# PP_2680, Aldehyde dehydrogenase family protein, Pseudomonas putida

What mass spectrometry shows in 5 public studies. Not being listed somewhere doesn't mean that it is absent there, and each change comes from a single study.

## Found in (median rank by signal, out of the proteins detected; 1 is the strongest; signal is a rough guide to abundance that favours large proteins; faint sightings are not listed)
- cultured cells	rank 930 of 1900 (4 studies, 170 to 990)

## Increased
- Pseudomonas putida KT2440 carrying an empty vector; 1 g/L isoprenol vs no isoprenol: quantified only in 1 g/L isoprenol (n=4)
- Pseudomonas putida KT2440 engineered strain 2595; 48 h vs 8 h in tubes: quantified only in tube 48 h (n=3)

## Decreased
- cells of engineered Pseudomonas putida KT2440 strains; evolved strain LSM1 vs parental strain JE3692, both in glucose minimal medium: 2.3-fold (n=4)
- Pseudomonas putida KT2440 isoprenol-producing CRISPRi strains; CRISPRi of PP_0812, PP_0815 vs control strain: 17-fold (n=3)
- Pseudomonas putida KT2440 isoprenol-producing CRISPRi strains; CRISPRi of PP_0812, PP_1769 vs control strain: 6.4-fold (n=3)
- Pseudomonas putida KT2440 isoprenol-producing CRISPRi strains; CRISPRi of PP_0812, PP_4189 vs control strain: 46-fold (n=3)
- Pseudomonas putida KT2440 isoprenol-producing CRISPRi strains; CRISPRi of PP_0813, PP_0814, PP_1769 vs control strain: 68-fold (n=3)
- Pseudomonas putida KT2440 isoprenol-producing CRISPRi strains; CRISPRi of PP_0813, PP_0814 vs control strain: 5.8-fold (n=3)